== Drosophila melanogaster shep (Protein alan shepard) ==

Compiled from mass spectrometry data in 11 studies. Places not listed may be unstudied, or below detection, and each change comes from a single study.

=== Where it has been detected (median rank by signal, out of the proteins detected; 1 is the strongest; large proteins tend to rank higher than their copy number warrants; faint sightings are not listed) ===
- testis [#1900 of 5700 (1 study)]
- midgut [#1200 of 2400 (1 study)]
- head [#1800 of 4600 (4 studies, 420 to 2400)]
- larva [#2700 of 5100 (2 studies, 2200 to 3200)]
- S2R+ cells [#2700 of 4200 (1 study)]
- prepupa [#3800 of 6900 (1 study)]

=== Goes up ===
- midguts of w1118 Drosophila melanogaster animals; 0 h RPF vs -4 h RPF: 1.5x (n=4)

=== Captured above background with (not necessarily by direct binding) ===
- NeutrAvidin pull-downs of biotinylated proteins from fat body of Drosophila melanogaster larvae 6 h after wing imaginal disc ablation; cytosolic V5-TurboID vs lacZ without TurboID: quantified only in cytosolic V5-TurboID (n=3)
- peptides released from oligo-dT pull-downs of Drosophila S2 cells; formaldehyde crosslinked vs non-crosslinked: quantified only in FA (n=3)